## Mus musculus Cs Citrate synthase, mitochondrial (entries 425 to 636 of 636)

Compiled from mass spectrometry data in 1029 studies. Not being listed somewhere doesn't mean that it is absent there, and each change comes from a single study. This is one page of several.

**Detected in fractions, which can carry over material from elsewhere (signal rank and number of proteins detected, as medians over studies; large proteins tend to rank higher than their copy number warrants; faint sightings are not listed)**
- gonadal white adipocytes, culture medium [#180 of 6900 (1 study)]
- skeletal muscle, myofibrillar fraction [#71 of 1100 (1 study)]
- skeletal muscle, integral membranes [#75 of 1100 (1 study)]
- embryonic fibroblasts, membranes [#140 of 3700 (1 study)]
- Neuro-2a cells, soluble fraction [#84 of 1300 (1 study)]
- GT1-7 cells, mitochondria [#140 of 3400 (1 study)]
- brain, synaptoneurosomes [#160 of 4300 (1 study)]
- forebrain, integral membranes [#110 of 1900 (1 study)]
- kidney, mitochondria [#83 of 1100 (2 studies, 65 to 100)]
- heart, integral membranes [#82 of 1100 (1 study)]
- spinal cord, insoluble fraction [#160 of 3800 (1 study)]
- brain microvessels, microvascular fragments [#250 of 9100 (1 study)]
- cortical neurons, membranes [#120 of 2100 (1 study)]
- cerebral cortex, cytosol [#250 of 8200 (1 study)]
- brain, synaptic vesicles [#160 of 3100 (1 study)]
- hippocampus, cytosol [#260 of 7800 (1 study)]
- liver, membranes [#170 of 3500 (1 study)]
- 4T1 cells, big extracellular vesicles [#75 of 620 (1 study)]
- intestinal organoids, mitochondria [#160 of 2700 (1 study)]
- brain, mitochondrial-derived vesicles [#58 of 330 (1 study)]
- embryonic fibroblasts, chromatin gradient fraction 4 [#140 of 1900 (1 study)]
- hippocampus, soluble fraction [#120 of 1500 (1 study)]
- heart, amyloid fibrils [#59 of 310 (1 study)]
- liver, mitochondria [#140 of 1600 (9 studies, middle half 64 to 160)]
- sciatic nerve, myelin [#110 of 1000 (1 study)]
- hippocampus, autophagic vesicles [#150 of 1800 (1 study)]
- brain, nucleus [#200 of 3100 (1 study)]
- GT1-7 cells, light organelle pellet [#220 of 3500 (1 study)]
- small intestinal epithelial cells, cytosol [#270 of 4900 (1 study)]
- brain, myelin [#130 of 1000 (3 studies, 110 to 260)]
- hippocampus, plaque penumbra 2 [#85 of 440 (1 study)]
- hippocampus, plaque penumbra 1 [#77 of 360 (1 study)]
- C2C12 myotubes, culture medium [#140 of 1200 (1 study)]
- RAW264.7 cells, extracellular vesicles [#130 of 930 (1 study)]
- skeletal muscle, insoluble fraction [#180 of 1800 (1 study)]
- dental epithelium, nucleus [#200 of 2000 (1 study)]
- primary hepatocytes, insoluble fraction [#220 of 2200 (1 study)]
- liver, cytoplasm [#400 of 6600 (1 study)]
- splenic dendritic cells, plasma membrane [#180 of 1400 (1 study)]
- triceps brachii muscle, myofibrillar fraction [#110 of 460 (1 study)]
- striatum, extracellular vesicles [#140 of 790 (1 study)]
- primary myoblasts, cytoplasm [#320 of 3800 (1 study)]
- brain, extracellular vesicles [#180 of 1200 (4 studies, 110 to 290)]
- small intestine, extracellular vesicles [#170 of 900 (1 study)]
- kidney, extracted fraction [#280 of 2300 (1 study)]
- bone marrow-derived macrophages, culture medium [#210 of 1200 (1 study)]
- retina outer nuclear layer, outer nuclear layer [#340 of 3200 (1 study)]
- cancer-associated fibroblasts, culture medium [#370 of 3400 (1 study)]
- embryonic stem cells, cytosol [#370 of 3300 (1 study)]
- stem cells, chromatin [#420 of 4300 (1 study)]
- astrocytes, culture medium [#380 of 3400 (1 study)]
- brain endothelial cells, extracellular vesicles [#460 of 4900 (1 study)]
- pancreas, soluble fraction [#440 of 4000 (1 study)]
- bone marrow-derived macrophages, phagosomes [#340 of 2100 (1 study)]
- urinary bladder, integral membranes [#320 of 1800 (1 study)]
- embryonic stem cells, nuclear extract [#440 of 3200 (2 studies, 240 to 640)]
- lung, soluble fraction [#350 of 1900 (1 study)]
- embryonic fibroblasts, chromatin gradient fraction 2 [#350 of 1900 (1 study)]
- embryonic stem cells, nucleus [#600 of 5400 (2 studies, 430 to 780)]
- iKras PDAC cells, OOPS organic phase [#430 of 2600 (1 study)]
- testis, 80S ribosomes [#320 of 1400 (1 study)]
- pluripotent stem cells, chromatin [#630 of 5600 (1 study)]
- E0771 LM2 cells, plasma membrane [#490 of 3300 (1 study)]
- Engelbreth-Holm-Swarm sarcoma, extracellular matrix [#350 of 1600 (1 study)]
- bone marrow, cytoplasm [#740 of 7300 (1 study)]
- brain endothelial cells, culture medium [#400 of 2000 (1 study)]
- bone marrow c-Kit+ cells, culture medium [#300 of 1000 (1 study)]
- bone marrow neutrophils, neutrophil extracellular traps [#630 of 4600 (1 study)]
- bone marrow neutrophils, neutrophil extracellular traps (Mus musculus with SFTS virus) [#610 of 4200 (1 study)]
- 3T3-J2 fibroblasts, culture medium [#310 of 1100 (1 study)]
- adipocytes, extracellular vesicles [#400 of 1800 (1 study)]
- SCLC cells, extracellular vesicles [#460 of 2300 (1 study)]
- hepatocytes, culture medium [#370 of 1400 (1 study)]
- pancreas, extracellular matrix-enriched fraction [#350 of 1200 (1 study)]
- liver, nucleus [#550 of 2800 (1 study)]
- lung, extracellular vesicles [#650 of 3600 (1 study)]
- tail tendon, soluble fraction [#570 of 2600 (1 study)]
- J774 macrophages, light membranes [#660 of 3100 (1 study)]
- MC3T3-E1 cells, matrix vesicles [#480 of 1600 (1 study)]
- dermal microvascular endothelial cells, extracellular vesicles [#690 of 3300 (1 study)]
- reprogrammed hepatocytes, culture medium [#500 of 1700 (1 study)]
- kidney, integral membranes [#520 of 1700 (1 study)]
- hepatic stellate cells, cytosol [#700 of 3100 (1 study)]
- pancreatic cancer cells, culture medium [#670 of 2800 (1 study)]
- bone marrow-derived dendritic cells, phagosomes [#630 of 2300 (1 study)]
- cortical cultures, culture medium (Mus musculus with Human alphaherpesvirus 1) [#680 of 2600 (1 study)]
- lung, integral membranes [#640 of 2200 (1 study)]
- 8661 pancreatic cancer cells, culture medium [#720 of 2600 (1 study)]
- spleen, integral membranes [#660 of 2200 (1 study)]
- cortical cultures, culture medium [#740 of 2500 (1 study)]
- RAW264.7 cells, phagosomes [#780 of 2800 (1 study)]
- C2C12 cells, nucleus [#1200 of 5800 (1 study)]
- 9091 pancreatic cancer cells, culture medium [#800 of 2700 (1 study)]
- T-cell blasts, T-cell immunological synaptosomes [#880 of 3300 (1 study)]
- iKras PDAC cells, RNA-bound proteins (OOPS interface) [#790 of 2600 (1 study)]
- MH-S cells, extracellular vesicles [#1200 of 4300 (1 study)]
- mesothelial cells, cytosol [#1200 of 4200 (1 study)]

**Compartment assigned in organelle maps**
- mitochondrion [cortical neurons, primary neurons, kidney, liver, tibialis anterior muscle, E14TG2a cells, RAW264.7 cells]

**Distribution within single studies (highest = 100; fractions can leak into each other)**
- brown adipose tissue mitochondria 100, heart mitochondria 86, kidney mitochondria 23, liver mitochondria 16
- right ventricle 100, left ventricle 79, left atrium 42, right atrium 36
- heart 100, skeletal muscle 55, cerebellum 52, telencephalon 52, down to spleen 34
- intestinal villus 100, intestinal smooth muscle 55, intestinal crypt (Paneth cell-enriched) 14
- kidney 100, spleen 54, lung 45, thymus 39
- skeletal muscle 100, muscle-tendon junction 77, tendon 22
- brain 100, kidney 79, liver 47
- heart 100, skeletal muscle 31, brain 15, stomach 13, down to lung 4
- dorsal spinal cord 100, paw skin 83, dorsal root ganglion 56, sciatic nerve 48
- retina 100, cone photoreceptors 48, rod photoreceptors 33
- fractions of 4T1 cells: motile vesicles 100, blebbisomes 17, 2800 g pellet 6, large extracellular vesicles 1, down to small extracellular vesicles 1

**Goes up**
- aorta segments of adult male Ldlr-/- mice; angiotensin II infusion vs saline: 1.7× (n=48)
- brain of C57BL/6J mice; 4 weeks vs 1 week of age: 2.3× (n=9)
- brown adipose tissue of mice; 12 weeks high-fat diet vs chow diet, in wild type: 1.4× (n=4)
- cerebellum of adult mice; insulin glargine vs vehicle, in Atm knockout: 1.6× (n=3)
- mouse embryonic fibroblasts and early iPSC colonies during reprogramming with Yamanaka factors; CYLD-deficient vs wild-type, day 3 of reprogramming: 2.1× (n=3)
- mouse embryonic fibroblasts and early iPSC colonies during reprogramming with Yamanaka factors; CYLD-deficient vs wild-type, day 4 of reprogramming: 1.5× (n=3)
- gastrocnemius muscle of adult male mice; COX10 knockout vs wild type: 1.5× (n=3)
- mouse HL-1 cardiomyocyte cells; hypoxia (10% O2) 48 h vs normoxia: 1.6× (n=3)
- neutrophils differentiated from mouse Hoxb8 cells for 4 days vs mouse Hoxb8 cell-derived progenitors, before differentiation; day 4 neutrophils vs day 0 progenitors, control cells: 1.6× (n=3)
- kidney of C57BL/6J mice; 4 weeks vs 1 week of age: 2.7× (n=10)
- liver of C57BL/6J mice; 4 weeks vs 1 week of age: 2.3× (n=10)
- liver of mice; liver-specific Lonp1 knockout vs wild type: 2.3× (n=3)
- mouse lung tumor-derived cells expressing Eml4-Alk variant 3; lorlatinib vs DMSO: 1.6× (n=4)
- conditioned medium from ex vivo cultured perigonadal adipose tissue of adult male C57BL/6J mice; overfeeding-induced obesity vs ad libitum obesity: 2.3× (n=5)
- primary hepatocytes isolated from liver of adult male C57BL/6NTac mice and 2D-cultured vs liver of adult male C57BL/6NTac mice; 24 h 2D culture of primary hepatocytes vs whole liver: 3.1× (n=8)
- serum-free conditioned medium of mouse RAW264.7 macrophage cells; DMXAA (4 h) vs DMSO: 1.6× (n=3)
- sorted male germ cells from mouse testis; zygotene vs leptotene spermatocytes: 2× (n=3)
- subcutaneous white adipose tissue of male C57BL/6J mice; cold (5 °C) vs thermoneutral (30 °C), 3 weeks: 4.2× (n=5)
- white adipose tissue of mice; 5% protein vs 20% protein diet, both high-carbohydrate, wild type: 2.7× (n=4)

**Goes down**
- conditioned medium of lethally irradiated mouse 3T3-J2 fibroblast feeder cells; low-quality vs standard-quality feeder layer, medium at 6 h: 2.4× (n=3)
- conditioned medium of lethally irradiated mouse 3T3-J2 fibroblast feeder cells; low-quality vs standard-quality feeder layer, medium at 16 h: 2.7× (n=3)
- 3T3-L1 adipocytes differentiated in culture; Lactobacillus reuteri lysate vs untreated, day 8 of differentiation: 2.2× (n=4)
- primary B cells from mouse lymph nodes, activated in culture; LPS + IL-4 stimulation vs naive: 1.6× (n=3)
- primary B cells from mouse lymph nodes; activated vs naive: 1.5× (n=3)
- B cells purified from lymph nodes of adult C57BL/6 mice; anti-CD40 + IL-4 (40 h) vs naive: 1.6× (n=3)
- B cells purified from lymph nodes of adult C57BL/6 mice; anti-IgM + anti-CD40 (40 h) vs naive: 1.6× (n=3)
- B cells purified from lymph nodes of adult C57BL/6 mice; anti-IgM + IL-4 (40 h) vs naive: 1.7× (n=3)
- single pre-implantation mouse embryos; mTOR inhibitor (5 days) vs normal E4.5: 1.5× (n=4)
- naive CD4 T cells sorted from lymph nodes of mice; Cct8 knockout vs wild type, resting: 1.9× (n=3)
- CD8+ T cells from wild-type mice; CD3/CD28 stimulation for 48 h vs not stimulated, Foxk1 knockout: 2× (n=4)
- cochleae of male BALB/c mice vs cochleae of adult male BALB/c mice; neonatal vs normal-hearing adult: 3× (n=3)
- decellularized extracellular matrix of colon from mice; DSS colitis day 80 vs healthy: 2× (n=5)
- EpCAM+ colonic epithelial cells sorted from distal colon of C57BL/6 mice; wild-type C. rodentium-attached cells (6 dpi) vs uninfected: 1.8× (n=3)
- EpCAM+ colonic epithelial cells sorted from distal colon of C57BL/6 mice; CRM12 C. rodentium-attached cells (6 dpi) vs uninfected: 1.6× (n=3)
- in vitro activated cytotoxic T lymphocytes from mouse, maintained in IL-2; Usp30 knockout vs wild type, IL-2 maintained: 3.8× (n=4)
- in vitro activated cytotoxic T lymphocytes from mouse, maintained in IL-2; Usp30 knockout vs wild type, both restimulated with anti-CD3 for 4.5 h: 3.6× (n=4)
- in vitro activated cytotoxic T lymphocytes from mouse, maintained in IL-2; Usp30 knockout vs wild type, both restimulated with anti-CD3 for 4.5 h plus cycloheximide: 3.9× (n=4)
- epididymal visceral white adipose tissue of mice; 8 weeks high-fat diet vs 8 weeks regular chow: 1.7× (n=5)
- epididymal visceral white adipose tissue of mice; 4 weeks high-fat diet then 4 weeks chow vs 8 weeks regular chow: 2.1× (n=5)
- medium conditioned for 24 h by gonadal white adipose tissue adipocytes from high-fat-diet-fed mice; medium from Atg7 knockout adipocytes vs medium from wild type adipocytes, both on high-fat diet: 1.8× (n=4)
- heart tissue of mice; heterozygous Chchd10 mutant knock-in vs wild type: 1.8× (n=4)
- immortalized bone-marrow-derived macrophages from mice; Pam3CSK4 priming then transfected lipid IVa vs untreated: 1.5× (n=3)
- intestinal epithelial cells isolated from the colon of mice; wild-type Citrobacter rodentium infection vs uninfected: 1.4× (n=2)
- kidney of adult mice; unilateral ureteral obstruction vs sham operation: 2.6× (n=5)
- mouse kidney medullary (KM) cells; ethanol vs untreated, in wild-type cells: 2.9× (n=3)
- mouse kidney medullary (KM) cells; ethanol vs untreated, in Bbs4 knockout cells: 2.1× (n=3)
- whole lenses of postnatal day 1 C57BL/6J mice vs whole lenses of embryonic day 15.5 C57BL/6J mice; postnatal day 1 vs embryonic day 15.5, wild type: 1.3× (n=3)
- whole lenses of postnatal day 30 C57BL/6J mice vs whole lenses of postnatal day 1 C57BL/6J mice; postnatal day 30 vs postnatal day 1, wild type: 1.4× (n=3)
- liver of LAP-tTA/tetO-MYC mice; MYC-driven hepatocellular carcinoma (MYC on) vs normal liver (MYC off): 3.2× (n=9)
- extracellular vesicles from mouse macrophage cultures; Ba-EVs (periodontitis model) vs control EVs: 1.3× (n=3)
- oocyte-like cells (mini-oocytes) induced in culture from mouse embryonic stem cells vs fully grown oocytes collected from ovaries of mice; 4F mini-oocytes (day 21) vs in vivo fully grown oocytes: 1.6× (n=3)
- purified monocytic myeloid-derived suppressor cells differentiated ex vivo from bone marrow of C57BL/6 mice vs ex vivo differentiated bone marrow-derived myeloid cells of C57BL/6 mice cultured in B16F0-MCSF conditioned medium; monocytic MDSC vs TAM: 2× (n=3)
- mouse NIH-3T3 fibroblasts; valinomycin vs vehicle: 1.6× (n=3)
- right ventricle of mice; Pkp2 conditional knockout vs control: 1.7× (n=5)
- laser-microdissected type I fibers of soleus and tibialis anterior muscle from mice; homozygous R349P desmin knock-in vs wild type, type I fibers: 3.3× (n=3)
- laser-microdissected type IIa fibers of soleus and tibialis anterior muscle from mice; homozygous R349P desmin knock-in vs wild type, type IIa fibers: 2.3× (n=3)
- sperm from the cauda epididymis of 8-week-old male mice; Tmem232 knockout vs wild type: 1.6× (n=3)
- superior mesenteric artery of 14-week-old mice; smooth muscle-specific LRP1 knockout vs wild type: 1.7× (n=4)

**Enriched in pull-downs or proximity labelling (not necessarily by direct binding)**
- streptavidin pull-downs of V5-FZD4-BioID from mouse bEnd.3 brain endothelial cells vs streptavidin pull-downs of GFP-BioID from mouse bEnd.3 brain endothelial cells; FZD4-BioID pull-down vs GFP-BioID pull-down: 2.8× (n=2)
- APEX2 proximity-labelling streptavidin pull-downs from mouse C2C12 myoblasts; Twinkle-APEX2 vs empty vector: 15× (n=3)
- APEX2 proximity-labelling streptavidin pull-downs from mouse C2C12 myoblasts; Twinkle-K320E-APEX2 vs empty vector: 12× (n=3)
- anti-FLAG pull-downs from mouse C2C12 myotubes differentiated for 72 h and transduced with retrovirus; VGLL3-Flag pull-down vs empty vector control, differentiated myotubes: 3.4× (n=3)
- anti-GFP pull-downs from mouse fibroblasts expressing EGFP-tagged bait; EGFP-Fis1 pull-down vs EGFP-OMP25 pull-down: quantified only in Fis1 bait (n=3)
- streptavidin pull-downs of mitochondrial proximity-labeled proteins from dissociated kidney cells of healthy C57BL/6 mice; photocatalyst CAT-S labeling vs no-catalyst control: 2.9× (n=3)
- streptavidin pull-downs from mouse N2a cells stably expressing myc-APEX2-CCNF; APEX2-CCNF biotinylation with biotin-phenol vs without biotin-phenol: 7.4× (n=3)
- streptavidin pull-downs of TurboID-biotinylated proteins from mouse N2a neuroblastoma cells stably expressing TurboID, labelled with 50 µM biotin for 30 min; BIN1 isoform 1-TurboID vs cytosolic TurboID proximity labeling: 2.3× (n=3)
- antibody-guided proximity-labeling pull-downs from mouse RAW264.7 macrophage cells; SSBP1 antibody vs PABPC1 antibody: 3.6× (n=3)
- sciatic nerve axoplasm of mice, pulled down with biotinylated RNA; B2 SINE 3' fragment RNA pull-down vs biotin-only pull-down: 2.3× (n=3)
- anti-inceptor immunoprecipitates from testis of adult wild-type mice vs anti-IgG isotype control immunoprecipitates from testis of adult wild-type mice; inceptor antibody IP vs isotype control IP: 3.2× (n=6)

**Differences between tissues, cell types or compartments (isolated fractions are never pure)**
- Mus musculus 4T1 cells; big EVs vs small EVs: quantified only in big EVs (n=3)
- extracellular vesicles from mouse 4T1 breast cancer cells; MoVes vs small EVs: 300× higher (n=3)
- extracellular vesicles from mouse 4T1 breast cancer cells; MoVes vs large EVs: 60× higher (n=3)
- Mus musculus brain; pericentric heterochromatin vs whole nuclei, brain: 32× lower (n=3)
- Mus musculus; brain capillary fraction vs whole brain lysate: 1.5× lower (n=4)
- Mus musculus; distal vs proximal colon epithelium: 1.5× higher (n=4)
- Mus musculus; dorsal spinal cord vs dorsal root ganglia: 1.8× higher (n=6)
- Mus musculus; heart vs skeletal muscle: 1.8× higher (n=4)
- laser-capture microdissected regions of mouse small intestine; crypt region (Paneth cell-enriched) vs villi: 6.4× lower (n=3)
- laser-capture microdissected regions of mouse small intestine; crypt region (Paneth cell-enriched) vs smooth muscle: 3.7× lower (n=3)
- Mus musculus nuclear extract; kidney vs liver, ZT7: 1.6× higher (n=3)
- Mus musculus nuclear extract; kidney vs liver, ZT10: 1.6× higher (n=3)
- Mus musculus; abscess vs cortex, 4 days post infection: 2.8× lower (n=3)
- heart tissue of mice; left atrium vs left ventricle: 1.9× lower (n=3)
- Mus musculus mitochondria; liver vs heart: 5.4× lower (n=5)
- hepatocytes sorted by CD73 and E-cadherin from mouse liver; lobule layer 8 vs lobule layer 1: 1.9× lower (n=5)
- Mus musculus liver; pericentric heterochromatin vs whole nuclei, liver: 53× lower (n=3)
- Mus musculus; liver vs brain: 2.2× lower (n=2)
- Mus musculus; lung vs kidney: 2.5× lower (n=3)
- Mus musculus nuclear extract; lung vs liver, ZT7: 1.6× higher (n=3)
- Mus musculus nuclear extract; lung vs liver, ZT10: 1.7× lower (n=3)
- Mus musculus; mesangial cells vs endothelial cells: 1.6× higher (n=5)
- Mus musculus; outer nuclear layer vs photoreceptor segments, in control mice: 6.3× lower (n=6)
- heart tissue of mice; right atrium vs right ventricle: 2.8× lower (n=3)
- Mus musculus; epithelial cell-enriched fraction vs whole jejunum tissue: 2.1× higher (n=9)
- Mus musculus T-cell blasts; TIS vs parental cell lysate: 7.9× lower (n=3)
- Mus musculus T-cell blasts; exosomes vs parental cell lysate: 7.1× lower (n=3)
- Mus musculus T-cell blasts; TIS vs parental cell lysate: 2.7× lower (n=3)
- Mus musculus T-cell blasts; exosomes vs parental cell lysate: 4.9× lower (n=3)
- soleus muscle of mice, dissected into parts; tendon vs central muscle: 4× lower (n=4)
- soleus muscle of mice, dissected into parts; tendon vs muscle-tendon junction: 3.5× lower (n=4)
- Mus musculus; thymus vs spleen: 1.6× lower (n=3)

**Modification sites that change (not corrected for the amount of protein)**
- S226 phosphorylation (Q9CZU6): mouse 3T3-L1 adipocytes differentiated in culture; TNF vs untreated, both insulin-stimulated: 1.6× lower (n=4)
- S226 phosphorylation (Q9CZU6): quiescent primary lung fibroblasts from mice, grown to confluence in culture; 32 °C vs 37 °C, both in 350 mOsm/l medium: 1.4× lower (n=2)